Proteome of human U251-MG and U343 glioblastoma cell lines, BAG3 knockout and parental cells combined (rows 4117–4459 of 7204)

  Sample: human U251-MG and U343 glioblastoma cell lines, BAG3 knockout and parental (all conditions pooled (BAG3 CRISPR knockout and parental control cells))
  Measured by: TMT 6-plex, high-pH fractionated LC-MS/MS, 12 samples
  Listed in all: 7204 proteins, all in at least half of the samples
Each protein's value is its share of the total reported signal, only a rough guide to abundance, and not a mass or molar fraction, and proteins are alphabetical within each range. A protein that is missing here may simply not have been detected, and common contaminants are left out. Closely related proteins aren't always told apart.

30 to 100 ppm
  AAMDC [Q9H7C9]
  AAMP [Q13685]
  ABI1 [Q8IZP0]
  ABRAXAS2 [Q15018]
  ACBD5 [Q5T8D3]
  ACOX3 [O15254]
  ACYP1 [P07311]
  ACYP2 [P14621]
  AK6 [Q9Y3D8]
  AKR1C1 [Q04828]
  AKT1S1 [Q96B36]
  ALG1 [Q9BT22]
  ANAPC4 [Q9UJX5]
  ANAPC5 [Q9UJX4]
  ANKRD50 [Q9ULJ7]
  ANO6 [Q4KMQ2]
  APIP [Q96GX9]
  APPL2 [Q8NEU8]
  ARHGEF11 [O15085]
  ARHGEF6 [Q15052]
  ARID1B [Q8NFD5]
  ARID4B [Q4LE39]
  ARL4C [P56559]
  ASAP1 [Q9ULH1]
  ATE1 [O95260]
  ATP11C [Q8NB49]
  ATP6AP2 [O75787]
  ATR [Q13535]
  AVEN [Q9NQS1]
  AXL [P30530]
  B4GALT1 [P15291]
  BAG1 [Q99933]
  BCAT1 [P54687]
  BLOC1S1 [P78537]
  BLOC1S3 [Q6QNY0]
  BOLA3 [Q53S33]
  BORCS5 [Q969J3]
  BRAP [Q7Z569]
  C11orf68 [Q9H3H3]
  C11orf98 [E9PRG8]
  C12orf57 [Q99622]
  C1orf52 [Q8N6N3]
  C2CD5 [Q86YS7]
  C2orf76 [Q3KRA6]
  C8orf33 [Q9H7E9]
  C8orf82 [Q6P1X6]
  CALCOCO2 [Q13137]
  CCDC137 [Q6PK04]
  CCNDBP1 [O95273]
  CCNK [O75909]
  CDK12 [Q9NYV4]
  CENPI [Q92674]
  CEP41 [Q9BYV8]
  CHDH [Q8NE62]
  CHKA [P35790]
  CHM [P24386]
  CHMP1B [Q7LBR1]
  CIAO3 [Q9H6Q4]
  CIZ1 [Q9ULV3]
  CLCN3 [P51790]
  CLGN [O14967]
  CLSPN [Q9HAW4]
  CMTR2 [Q8IYT2]
  CNOT7 [Q9UIV1]
  CNTNAP1 [P78357]
  COA6 [Q5JTJ3]
  COMMD10 [Q9Y6G5]
  COMMD2 [Q86X83]
  COMMD4 [Q9H0A8]
  COMMD6 [Q7Z4G1]
  CPQ [Q9Y646]
  CPSF4 [O95639]
  CRBN [Q96SW2]
  CRTC2 [Q53ET0]
  CTH [P32929]
  CTSC [P53634]
  CTSL [P07711]
  CTU1 [Q7Z7A3]
  CUX1 [P39880]
  CXADR [P78310]
  D2HGDH [Q8N465]
  DAD1 [P61803]
  DBR1 [Q9UK59]
  DCAKD [Q8WVC6]
  DCP2 [Q8IU60]
  DCTN6 [O00399]
  DGKA [P23743]
  DNAJC5 [Q9H3Z4]
  DNASE2 [O00115]
  DOCK6 [Q96HP0]
  DOCK9 [Q9BZ29]
  DPF2 [Q92785]
  DPY30 [Q9C005]
  DR1 [Q01658]
  DYNC2H1 [Q8NCM8]
  ECSIT [Q9BQ95]
  EPN2 [O95208]
  EXOSC2 [Q13868]
  EYA4 [O95677]
  EZH2 [Q15910]
  FADD [Q13158]
  FADS2 [O95864]
  FBXO3 [Q9UK99]
  FDFT1 [P37268]
  FMNL2 [Q96PY5]
  FNTB [P49356]
  FPGS [Q05932]
  FTSJ1 [Q9UET6]
  GALNT1 [Q10472]
  GAMT [Q14353]
  GDAP1 [Q8TB36]
  GIPC1 [O14908]
  GNAQ [P50148]
  GNPDA2 [Q8TDQ7]
  GOSR2 [O14653]
  GPAA1 [O43292]
  GPALPP1 [Q8IXQ4]
  GPATCH11 [Q8N954]
  GPS2 [Q13227]
  GRPEL2 [Q8TAA5]
  GSTZ1 [O43708]
  GTPBP6 [O43824]
  HDAC3 [O15379]
  HERC5 [Q9UII4]
  HIF1AN [Q9NWT6]
  HLCS [P50747]
  HMOX1 [P09601]
  HPS3 [Q969F9]
  HS2ST1 [Q7LGA3]
  HSD17B7 [P56937]
  HYCC1 [Q9BYI3]
  IFT74 [Q96LB3]
  INIP [Q9NRY2]
  INPP1 [P49441]
  INPP4A [Q96PE3]
  INPP5F [Q9Y2H2]
  INTS6 [Q9UL03]
  INTS7 [Q9NVH2]
  IRAK1 [P51617]
  ISG15 [P05161]
  ISYNA1 [Q9NPH2]
  ITGA7 [Q13683]
  ITSN2 [Q9NZM3]
  KATNB1 [Q9BVA0]
  KBTBD2 [Q8IY47]
  KCTD3 [Q9Y597]
  KIAA1191 [Q96A73]
  KIF1C [O43896]
  KLF16 [Q9BXK1]
  KLHL13 [Q9P2N7]
  KNOP1 [Q1ED39]
  LENG8 [Q96PV6]
  LGALS8 [O00214]
  LIMD1 [Q9UGP4]
  LIPA [P38571]
  LRRC58 [Q96CX6]
  LYPLAL1 [Q5VWZ2]
  MACROH2A2 [Q9P0M6]
  MAP2K3 [P46734]
  MAP3K4 [Q9Y6R4]
  MAP4K4 [O95819]
  MAPK9 [P45984]
  MDP1 [Q86V88]
  MED6 [O75586]
  METTL26 [Q96S19]
  MIA2 [Q96PC5]
  MICAL1 [Q8TDZ2]
  MKLN1 [Q9UL63]
  MLF2 [Q15773]
  MLST8 [Q9BVC4]
  MME [P08473]
  MMTAG2 [Q9BU76]
  MRI1 [Q9BV20]
  MRPL20 [Q9BYC9]
  MRPL23 [Q16540]
  MRPS33 [Q9Y291]
  MSLN [Q13421]
  MTA3 [Q9BTC8]
  MTM1 [Q13496]
  NAGLU [P54802]
  NCBP3 [Q53F19]
  NDC1 [Q9BTX1]
  NDRG2 [Q9UN36]
  NDUFAB1 [O14561]
  NDUFS5 [O43920]
  NELFA [Q9H3P2]
  NEPRO [Q6NW34]
  NEXN [Q0ZGT2]
  NHSL3 [Q9P206]
  NLE1 [Q9NVX2]
  NOS1AP [O75052]
  NPC1 [O15118]
  NSA2 [O95478]
  NTPCR [Q9BSD7]
  NUDT11/NUDT10 [Q96G61]
  NUMBL [Q9Y6R0]
  OTUD4 [Q01804]
  PHACTR2 [O75167]
  PHF23 [Q9BUL5]
  PHKA2 [P46019]
  PHKG2 [P15735]
  PI4KB [Q9UBF8]
  PIGG [Q5H8A4]
  PIK3CB [P42338]
  PLEKHF1 [Q96S99]
  PMS1 [P54277]
  PNMA2 [Q9UL42]
  POMK [Q9H5K3]
  PPFIA2 [O75334]
  PPIC [P45877]
  PPIE [Q9UNP9]
  PPP1R11 [O60927]
  PPP2R5E [Q16537]
  PPP3CC [P48454]
  PRMT9 [Q6P2P2]
  PRPS1 [P60891]
  PSAP [P07602]
  PSMF1 [Q92530]
  PSMG3 [Q9BT73]
  PTAR1 [Q7Z6K3]
  PTGR2 [Q8N8N7]
  PTPMT1 [Q8WUK0]
  PVR [P15151]
  RAB24 [Q969Q5]
  RAB29 [O14966]
  RAB8A [P61006]
  RALGAPA1 [Q6GYQ0]
  RAP1A [P62834]
  RASSF9 [O75901]
  RBM38/RBM24 [Q9H0Z9]
  RBMXL1 [Q96E39]
  RER1 [O15258]
  RETREG3 [Q86VR2]
  RIC8B [Q9NVN3]
  RILPL1 [Q5EBL4]
  RIMOC1 [A6NDU8]
  RIN1 [Q13671]
  RNF220 [Q5VTB9]
  RNGTT [O60942]
  RPAP2 [Q8IXW5]
  RPIA [P49247]
  RPS6KB1 [P23443]
  RPUSD3 [Q6P087]
  RRAGA/RRAGB [Q7L523]
  RTL8C/RTL8A/RTL8B [A6ZKI3]
  RUFY2 [Q8WXA3]
  SAMD4B [Q5PRF9]
  SAMD9L [Q8IVG5]
  SAP130 [Q9H0E3]
  SCD5 [Q86SK9]
  SCO2 [O43819]
  SDSL [Q96GA7]
  SEC14L2 [O76054]
  SELENOO [Q9BVL4]
  SEPTIN5 [Q99719]
  SETD1A [O15047]
  SFSWAP [Q12872]
  SLC12A9 [Q9BXP2]
  SLC30A7 [Q8NEW0]
  SLC35A4 [L0R6Q1]
  SLC35B2 [Q8TB61]
  SLC37A4 [O43826]
  SMG6 [Q86US8]
  SMG8 [Q8ND04]
  SMPD1 [P17405]
  SNRPE [P62304]
  SP3 [Q02447]
  SPPL2A [Q8TCT8]
  SPTY2D1 [Q68D10]
  SRXN1 [Q9BYN0]
  STAMBPL1 [Q96FJ0]
  STARD13 [Q9Y3M8]
  STON1 [Q9Y6Q2]
  STON2 [Q8WXE9]
  STX16 [O14662]
  SUMO2 [P61956]
  SV2A [Q7L0J3]
  SYF2 [O95926]
  SYNGR2 [O43760]
  SYNJ2BP [P57105]
  SZT2 [Q5T011]
  TAF5 [Q15542]
  TAF6 [P49848]
  TAF6L [Q9Y6J9]
  TAMM41 [Q96BW9]
  TBCC [Q15814]
  TCEAL1 [Q15170]
  TEX2 [Q8IWB9]
  TGFB1I1 [O43294]
  THBS3 [P49746]
  TIPIN [Q9BVW5]
  TJAP1 [Q5JTD0]
  TMCC1 [O94876]
  TMED1 [Q13445]
  TMED8 [Q6PL24]
  TMEM141 [Q96I45]
  TMEM147 [Q9BVK8]
  TMEM30A [Q9NV96]
  TMEM97 [Q5BJF2]
  TMOD2 [Q9NZR1]
  TRAPPC12 [Q8WVT3]
  TRAPPC13 [A5PLN9]
  TRNAU1AP [Q9NX07]
  TRUB2 [O95900]
  TSPYL1 [Q9H0U9]
  TSR3 [Q9UJK0]
  TTC9C [Q8N5M4]
  TTI1 [O43156]
  TUBA4A [P68366]
  TYW1/TYW1B [Q9NV66]
  UACA [Q9BZF9]
  UBL7 [Q96S82]
  UBP1 [Q9NZI7]
  UGT8 [Q16880]
  UNK [Q9C0B0]
  UQCC2 [Q9BRT2]
  USP36 [Q9P275]
  UVRAG [Q9P2Y5]
  VANGL1 [Q8TAA9]
  VASN [Q6EMK4]
  VPS33A [Q96AX1]
  VPS8 [Q8N3P4]
  WDR55 [Q9H6Y2]
  WDR62 [O43379]
  WDR91 [A4D1P6]
  XPNPEP3 [Q9NQH7]
  XPO6 [Q96QU8]
  YAP1 [P46937]
  YBEY [P58557]
  YEATS2 [Q9ULM3]
  ZCCHC3 [Q9NUD5]
  ZFX/ZFY [P17010]
  ZMYM2 [Q9UBW7]
  ZNF148 [Q9UQR1]
  ZNF217 [O75362]
  ZNF280C [Q8ND82]
  ZNF318 [Q5VUA4]
  ZNF346 [Q9UL40]
  ZNF460 [Q14592]
  ZNF512B [Q96KM6]
  ZNF608 [Q9ULD9]
  ZNF830 [Q96NB3]
  ZNHIT6 [Q9NWK9]